**Negative-mode untargeted metabolites in urine of healthy adults**

Urine was collected from healthy adult volunteers who served as controls in a study of gallstone patients grouped by traditional Chinese medicine syndrome. Metabolites were profiled by reversed-phase liquid chromatography with high-resolution Orbitrap mass spectrometry in negative ion mode, which favours acids, sulfates and glucuronides. Many urinary compounds are conjugates made in the liver or gut microbial products that are cleared by the kidney.

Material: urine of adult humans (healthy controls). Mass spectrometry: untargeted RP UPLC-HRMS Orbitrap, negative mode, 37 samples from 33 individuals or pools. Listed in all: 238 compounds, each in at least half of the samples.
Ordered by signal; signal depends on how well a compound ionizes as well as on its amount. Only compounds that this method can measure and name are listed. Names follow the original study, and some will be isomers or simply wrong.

• Hippuric acid
• Creatinine
• Phenylacetylglutamine
• Indoxyl sulfate
• Phenol sulfate
• Citric acid
• N1-Methyl-2-pyridone-5-carboxamide
• Catechol sulfate
• Phenylalanine
• Tyrosine
• Tryptophan
• 7-Methylguanine
• Aconitic acid
• Hypoxanthine
• Kynurenic acid
• Sulfate
• Uric acid
• N2,N2-Dimethylguanosine
• 4-Pyridoxic acid
• Histidine
• Pantothenic acid
• Phosphate
• 1-Methylguanosine
• 4-Methylcatechol sulfate
• 1,3-Dimethyluric acid
• Pseudouridine or Uridine
• Pyroglutamic acid
• Threonic acid
• 4-Acetamidobutanoic acid
• Ascorbic acid 2-sulfate
• Gluconic acid
• Hydroxyphenyllactic acid
• 4-Deoxythreonic acid
• 3-Hydroxyhippuric acid
• Acetylcarnosine
• 5-Acetylamino-6-amino-3-methyluracil
• Acesulfame
• 5'-Methylthioadenosine
• Leu-Hyp
• Urocanic acid
• Xanthurenic acid
• 2-Methylguanosine
• 2-Aminophenol sulfate
• 2-Hydroxyglutaric acid
• 2,3-Dihydroxyisovaleric acid
• 2-Hydroxyisovaleric acid or 3-Hydroxyisovaleric acid
• Ribonic acid or Xylonic acid
• Glucose or myo-Inositol
• 2-Aminohippuric acid
• 3-Methylhistidine
• Phe-Hyp
• Mevalonic acid
• Guanidoacetic acid
• 2-Furoylglycine
• Threonine
• N-Acetylthreonine
• Phe-Pro
• Ribose
• p-Cresol glucuronide
• N-Acetylaspartic acid
• 3-Hydroxy-3-methylglutaric acid
• Mannitol or Sorbitol
• Dopamine 3-O-sulfate
• Indoleacetyl glutamine
• Glutamine
• gamma-Glutamylphenylalanine
• 2-Methylcitric acid
• Tiglylglycine
• N-Acetylvaline
• 3-Hydroxybutyric acid
• N-Acetylglutamine
• Vanillylmandelic acid
• 8-Hydroxy-7-methylguanine
• 1-Methylxanthine
• 7-Methyluric acid
• N-Acetylglutamic acid
• cAMP
• Imidazolelactic acid
• 4-Acetylphenol sulfate
• Indolelactic acid
• Enterolactone sulfate
• O-Sulfotyrosine
• Paraxanthine
• Indole carboxylic acid glucuronide
• Indolepropionylglycine
• Xanthine
• Pimelic acid
• 1,5-Anhydrosorbitol
• 2-Oxoglutaric acid
• Xanthosine
• Azelaic acid
• Ribitol
• Phenol glucuronide
• Ascorbic acid
• 7-Methylxanthine
• Butyrylglycine
• N-Acetylasparagine
• Methylhippuric acid
• Glutaric acid
• N-Acetylhistidine
• Suberic acid
• N-Acetylglucosamine sulfate
• N-Acetyllysine
• Succinic acid
• Dihydrouridine
• Isethionic acid
• Sebacic acid
• Glucuronic acid
• Gluconolactone
• 4-Hydroxyphenylpyruvic acid
• Tyramine O-sulfate
• N4-Acetylcytidine
• N-Acetyltaurine
• N-Acetylleucine
• N-Acetylphenylalanine
• 5-Hydroxyindoleacetic acid
• Quinic acid
• Pyrogallol-1-O-sulfate
• Homovanillic acid sulfate
• Vanillactic acid
• Isovalerylglycine
• Indoxyl glucuronide
• Adipic acid
• N-Acetylaspartylglutamic acid
• Levulinic acid
• Glutamic acid
• N-Acetyltyrosine
• S-Adenosylhomocysteine
• Tartaric acid
• Methionine sulfone
• Quinolinic acid
• Pyruvic acid
• Pyrogallol
• Hydantoin-5-propionic acid
• N-Acetyltryptophan
• Arginine
• Guanidinosuccinic acid
• Cytidine
• Glycerol 3-phosphate
• Pyridoxine
• N-Lactoyltyrosine
• 4-Methyl-2-oxovaleric acid
• Glucaric acid
• Guanosine
• Deoxyribose 5-phosphate
• Malic acid
• 4-(2-Aminophenyl)-2,4-dioxobutanoic acid
• Vanilpyruvic acid
• Daidzein
• Hydroquinone
• Indole-3-carboxaldehyde
• Androsterone sulfate
• N-Acetylneuraminic acid
• Aspartic acid
• Equol glucuronide
• 5alpha-Pregnane-3beta,20alpha-diol disulfate
• Testosterone glucuronide
• Alanine
• Ethylphenol glucuronide
• 2-Oxoadipic acid
• Fumaric acid
• Biotin sulfone
• Octanoylglucuronide
• 4-Ethylphenyl sulfate
• N5-Acetylornithine
• N-Formylmethionine
• 4-Hydroxyphenyl-2-propionic acid
• Inosine
• Acetylglycine
• N-Acetyl-S-allylcysteine
• Phenylpropionylglycine
• Hexanoylglycine
• Cystine
• Anserine
• Methionine sulfoxide
• Hexanoylglutamine
• Alliin
• Glycodeoxycholic acid 3-glucuronide
• 5-Methyluridine
• Desaminotyrosine
• Methoxycatechol sulfate
• N-Acetylcitrulline
• Ribose 5-phosphate
• Deoxycholic acid 3-sulfate
• Chenodeoxycholic acid 3-sulfate
• Methyl indole-3-acetate
• N-Lactoylphenylalanine
• 2'-O-Methyluridine
• 5alpha-Androstane-3beta,17alpha-diol disulfate
• Androsterone glucuronide
• gamma-Glutamylglycine
• Ureidopropionic acid
• Glyceric acid
• Estrone glucuronide
• Androstenediol disulfate
• Ursocholic acid
• Allantoin
• N-Acetyl-S-(N-allylthiocarbamoyl)cysteine
• 3-Methyl-2-oxovaleric acid
• Argininosuccinic acid
• 3'-Sialyllactose
• gamma-Glutamyltaurine
• Glycoursodeoxycholic acid
• 4-Feruloylquinic acid
• Orotidine
• Bromotryptophan
• NMN
• N-Acetylmethionine
• 5alpha-Androstan-3alpha,17alpha-diol disulfate
• Ursodeoxycholic acid 3-sulfate
• Palmitoylethanolamide
• Deoxyuridine
• Dodecanedioic acid
• Glycerophosphoinositol
• Urolithin A 3-glucuronide
• Glycodeoxycholic acid
• 3-Sialyl-N-acetyllactosamine
• Naringenin 5-O-glucuronide
• Enterolactone
• 16alpha-Hydroxy-DHEA 3-sulfate
• Hepteneoylglycine
• Undecanoic acid
• 3-Methoxy-4-hydroxyphenylglycol sulfate
• Panthenol
• Ferulic acid 4-sulfate
• 5-(3',5'-Dihydroxyphenyl)-gamma-valerolactone sulfate
• Sulfolithocholylglycine
• Dehydroepiandrosterone sulfate
• Nonanoic acid
• Aldosterone 18-glucuronide
• Deoxycholic acid
• Glycodeoxycholic acid 3-sulfate
• Thymol sulfate
• Methylpyrogallol sulfate
• 16-Hydroxyhexadecanoic acid
• Pregnanediol disulfate
• Pregnenolone sulfate
• 2-Hydroxymyristic acid

Hippuric acid, phenylacetylglutamine, indoxyl sulfate and phenol sulfate sit near the top; all are conjugates of compounds made by gut bacteria from dietary polyphenols or amino acids. Creatinine and citric acid, two major normal urine constituents, are also high. Electrospray response differs between compounds, so intensities are not direct measures of concentration. The 37 samples came from 33 individuals, so some are repeat samples from the same people.